== Lysophospholipids and acylcarnitines in fasting serum of male race walkers ==

Fasting morning serum was taken from male student race-walking athletes before a race walk. A targeted LC-MS/MS panel quantified lysophosphatidylcholines, lysophosphatidylethanolamines, lysophosphatidylinositols, lysophosphatidic acids, free carnitine and acylcarnitines of many chain lengths.

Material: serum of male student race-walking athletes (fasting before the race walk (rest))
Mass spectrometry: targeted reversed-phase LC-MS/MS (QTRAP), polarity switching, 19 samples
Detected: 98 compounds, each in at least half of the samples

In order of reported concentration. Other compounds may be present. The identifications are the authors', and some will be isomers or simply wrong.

Rank	Metabolite
1	LPC 16:0
2	LPC 18:2
3	Carnitine
4	LPC 18:0
5	LPC 18:1
6	LPC 20:4
7	LPE 18:2
8	CAR 2:0
9	LPC 20:3
10	LPC 22:6
11	LPE 20:4
12	LPC 16:1
13	LPE 22:6
14	LPE 18:1
15	LPE 16:0
16	LPE 18:0
17	LPC 22:5
18	CAR 4:0
19	CAR 5:0
20	CAR 18:1
21	LPC 18:3
22	CAR 18:2
23	LPC 17:0
24	LPC 14:0
25	LPC 20:5
26	LPI 18:0
27	LPI 20:4
28	LPI 18:2
29	LPC 20:2
30	LPC 15:0
31	CAR 3:0
32	CAR 8:1
33	LPC 22:4
34	LPC O-16:0
35	LPE 22:5
36	LPA 18:2
37	LPC 20:1
38	LPC P-16:0
39	CAR 10:0
40	LPC P-18:0
41	LPE 20:3
42	CAR 10:1
43	LPI 18:1
44	LPC 17:1
45	LPC 19:0
46	LPA 20:4
47	LPE 22:4
48	CAR 8:0
49	LPI 16:0
50	LPA 16:0
51	LPI 20:3
52	CAR 16:0
53	CAR 20:4
54	LPA 18:1
55	CAR 6:0
56	CAR 20:2
57	CAR 12:1
58	CAR 12:0
59	CAR 4:0;O2
60	CAR 20:3
61	LPE 17:0
62	CAR 20:2;O
63	CAR 10:2
64	CAR 18:3
65	LPE 20:1
66	LPI 16:1
67	LPC P-18:1
68	LPE 20:2
69	CAR 3:0;O2
70	CAR 6:0;O2
71	CAR 16:1
72	CAR 17:0;O
73	LPI 22:6
74	CAR 17:1
75	CAR 14:1
76	CAR 6:1
77	CAR 17:0
78	LPI 20:2
79	CAR 13:0
80	CAR 14:2
81	LPI 22:4
82	CAR 16:2
83	LPI 18:3
84	LPI 17:0
85	CAR 15:0
86	CAR 18:0
87	CAR 14:0
88	CAR 14:0;O
89	CAR 16:2;O
90	LPI 20:5
91	CAR 18:3;O
92	CAR 18:1;O
93	CAR 18:2;O
94	CAR 20:0
95	CAR 16:1;O
96	CAR 14:1;O
97	CAR 16:0;O
98	CAR 14:2;O

Lysophosphatidylcholines carrying 16:0, 18:2, 18:0 and 18:1 chains are the most abundant species, as is usual in human serum, with free carnitine also high. Acetylcarnitine (CAR 2:0) is well ahead of every other acylcarnitine, and hydroxylated acylcarnitines are present only at trace levels.